Protein inventory of human Jurkat T-cell leukemia cells from a cobalt chloride pseudohypoxia experiment (rows 1–266 of 1863)

Jurkat is a human T-cell leukemia/lymphoma cell line grown in suspension, often used as a model of T-cell signalling and malignancy. In this experiment the cells were cultured in complete RPMI medium with or without 50 µM cobalt(II) chloride, and the material from both conditions is taken together here. Cobalt ions inhibit the prolyl hydroxylases that normally mark hypoxia-inducible factor alpha subunits for destruction, so treated cells switch on hypoxic gene programmes while oxygen is still present, a state called pseudohypoxia.

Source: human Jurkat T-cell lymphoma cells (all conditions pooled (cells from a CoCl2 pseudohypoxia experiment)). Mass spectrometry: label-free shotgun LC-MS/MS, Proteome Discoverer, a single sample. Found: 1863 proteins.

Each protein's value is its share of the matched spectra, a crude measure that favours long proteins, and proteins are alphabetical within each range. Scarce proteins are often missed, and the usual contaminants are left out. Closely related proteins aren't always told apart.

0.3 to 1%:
* ACTG1
* ANXA6
* CLTC
* DYNC1H1
* EEF2
* ENO1
* FLNA
* FLNB
* GAPDH
* HEL-S-271
* HEL-S-30
* HEL-S-72p
* HSP90AB1
* HSPD1
* MYH9
* PRKDC
* PRPF8
* SPTAN1
* SPTBN1
* TLN1
* TUBB
* UBA1
* XRCC6

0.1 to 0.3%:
* A0A0U1RRH7 (Histone H2A)
* A0A140VJS3 (Testicular tissue protein Li 149)
* A0A140VK00 (Testicular tissue protein Li 227)
* A1BG
* A8K690 (cDNA FLJ76863, highly similar to Homo sapiens stress-induced-phosphoprotein 1 (Hsp70/Hsp90-organizing protein) (STIP1), mRNA)
* A8K6Q8 (cDNA FLJ75881, highly similar to Homo sapiens transferrin receptor (p90, CD71) (TFRC), mRNA)
* A8K7D9 (Importin subunit alpha)
* A8K7F6 (cDNA FLJ78244, highly similar to Homo sapiens eukaryotic translation initiation factor 4A, isoform 1 (EIF4A1), mRNA)
* A8K8D9 (Glucose-6-phosphate 1-dehydrogenase)
* A8K8U1 (cDNA FLJ77762, highly similar to Homo sapiens cullin-associated and neddylation-dissociated 1 (CAND1), mRNA)
* A8K984 (Structural maintenance of chromosomes protein)
* A8K9K6 (cDNA FLJ76962, highly similar to Homo sapiens nucleolar protein 5A (56kDa with KKE/D repeat) (NOL5A), mRNA)
* A8KAP3 (cDNA FLJ78483, highly similar to Homo sapiens elongation factor Tu GTP binding domain containing 2 (EFTUD2), mRNA)
* AARS1
* ACTN1
* ACTN4
* ADA
* AHCY
* ALDOA
* ANP32A
* AP2B1
* APOE
* ARHGDIB
* ATIC
* ATIII-R2
* ATP5F1A
* B2R8R5 (cDNA, FLJ94025, highly similar to Homo sapiens tripartite motif-containing 28 (TRIM28), mRNA)
* B2RBR9 (cDNA, FLJ95650, highly similar to Homo sapiens karyopherin (importin) beta 1 (KPNB1), mRNA)
* B2RCM2 (cDNA, FLJ96156, highly similar to Homo sapiens leucyl-tRNA synthetase (LARS), mRNA)
* B3KMS0 (Condensin complex subunit 1)
* B3KS79 (cDNA FLJ35730 fis, clone TESTI2003131, highly similar to ALPHA-1-ANTICHYMOTRYPSIN)
* B4DH02 (cDNA FLJ50510, highly similar to Heat shock 70 kDa protein 4)
* B4DHQ3 (Phosphoserine aminotransferase)
* B4DJ30 (cDNA FLJ61290, highly similar to Neutral alpha-glucosidase AB)
* B4DLV7 (Rab GDP dissociation inhibitor)
* B4DR52 (Histone H2B)
* B4E1B2 (cDNA FLJ53691, highly similar to Serotransferrin)
* C4BPA
* CACYBP
* CAD
* CCT3
* CCT4
* CCT6A
* CCT8
* CHD4
* COPA
* CORO1A
* CP
* CSE1L
* DARS1
* DDB1
* DDX1
* DDX21
* DDX46
* DDX5
* DHX15
* DHX9
* DIAPH1
* DPP3
* DPYSL2
* DRIP4
* EEF1G
* EIF3A
* EIF3C
* EIF3S9
* EIF5A
* EL52
* EPRS1
* ERP70
* FAM62A
* FKBP4
* GARS1
* GMPS
* GPI
* HADHA
* hCG_1991735
* hCG_40889
* HEL-S-100n
* HEL-S-125m
* HEL-S-129m
* HEL-S-22
* HEL-S-269
* HEL-S-68p
* HEL-S-69
* HEL-S-89n
* HEL-S-99n
* HEL2
* HIST1H4L
* HMGB1
* HNRNPA2B1
* HNRNPA3
* HNRNPF
* HNRNPH1
* HNRNPL
* HNRNPM
* HNRNPR
* HNRNPU
* HNRPA1
* HNRPK
* HRG
* HSPA9
* HSPH1
* HYOU1
* IDH2
* IFI16
* ILF2
* ILF3
* IMMT
* IPO4
* IPO5
* KARS1
* KHSRP
* LCP1
* LDHA
* LDHB
* LMNB1
* LRG1
* LRPPRC
* MACROH2A1
* MAT2A
* MATR3
* MCM2
* MCM3
* MCM4
* MCM5
* MCM6
* MCM7
* MKI67
* MSN
* MTHFD1
* MYBBP1A
* MYH10
* NAP1L1
* NASP
* NAT10
* NCL
* NME1-NME2
* NONO
* NOP58
* NPM1
* NUMA1
* NUP93
* P4HB
* PA2G4
* PABPC1
* PAICS
* PAK2
* PARP1
* PCBP1
* PCNA
* PDIA6
* PFKP
* PFN1
* PPP2R1A
* PRDX1
* PRPF19
* PSMC2
* PSMC3
* PSMC4
* PSME2
* PTBP1
* Q53G35 (Phosphoglycerate mutase)
* Q53G85 (Elongation factor 1-alpha)
* Q53HV2 (T-complex protein 1 subunit eta)
* Q59HH3 (Trifunctional purine biosynthetic protein adenosine-3)
* Q9HBB3 (60S ribosomal protein L6)
* RPL5
* RPL7
* RPL7A
* RPLP2
* RPN1
* RPN2
* RPS3A
* SF3B1
* SF3B2
* SF3B3
* SFPQ
* SHMT2
* SLC3A2
* SMARCA5
* SMC4
* SNRNP200
* SSRP1
* SUPT16H
* TCP1
* TKT
* TOP2A
* TPI1
* TPM3
* TUBA1A
* TUFM
* TXNRD1
* UBAP2L
* UPF1
* USP14
* VCP
* VDAC1
* VIM
* XPO1
* XRCC5
* YWHAQ

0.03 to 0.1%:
* A0A140VK27 (Leukotriene A(4) hydrolase)
* A0A1U9X9A1 (Valine--tRNA ligase)
* A8K486 (Peptidyl-prolyl cis-trans isomerase)
* A8K9A4 (cDNA FLJ75154, highly similar to Homo sapiens heterogeneous nuclear ribonucleoprotein C (C1/C2), mRNA)
* ATP1A1
* ATP6V1A
* B2RDE8 (cDNA, FLJ96580, highly similar to Homo sapiens hepatoma-derived growth factor (high-mobility group protein 1-like) (HDGF), mRNA)
* B3KTJ9 (cDNA FLJ38393 fis, clone FEBRA2007212)
* B4DJQ5 (cDNA FLJ59211, highly similar to Glucosidase 2 subunit beta)
* CAP1
* CFL1
* DKFZp686L20222
* DNAJA1
* EIF2S1
* EIF3E
* EIF4A3
* FBL
* GLNC1
* hCG_2005638
* HEL-S-66p
* HNRPD
* HUWE1
* IMPDH2
* LONP1
* NUP210
* OXCT1
* PGD
* PHGDH
* PUF60
* Q13344 (Fus-like protein)
* Q8NFH9 (MLL/SEPTIN6 fusion protein)
* RPL10A
* RPL3
* RPS2
* RPS3
* RSL1D1
* RUVBL1
* SF3A1
* SRSF1
* STRAP
* TPM4
* TRAP1

The most frequently detected proteins are large cytoskeletal components such as non-muscle myosin 9, spectrins, filamins and talin, along with glycolytic enzymes (GAPDH, enolase, pyruvate kinase, phosphoglycerate kinase, lactate dehydrogenase A) and chaperones including HSP90, HSP60 and the TCP1 ring complex. The DNA-dependent protein kinase catalytic subunit and both Ku subunits rank highly, as do proliferation markers like topoisomerase 2-alpha and MCM7, which fits a rapidly dividing lymphoid line. The values are each protein's share of all assigned spectra, not amounts. Because abundance is estimated from spectrum counts, very large proteins tend to be ranked higher than their molar amounts would justify.